## PALM (Paralemmin), Macaca fascicularis

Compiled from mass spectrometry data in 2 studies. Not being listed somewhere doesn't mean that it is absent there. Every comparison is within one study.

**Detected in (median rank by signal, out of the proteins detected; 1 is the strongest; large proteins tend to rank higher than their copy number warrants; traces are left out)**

cerebral cortex: rank 630 of 5300 (1 study)
spinal cord: rank 1100 of 5200 (1 study)

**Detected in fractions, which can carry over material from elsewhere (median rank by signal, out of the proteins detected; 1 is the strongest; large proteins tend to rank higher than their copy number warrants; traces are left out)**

cerebral cortex, synaptosomes: rank 440 of 7900 (1 study)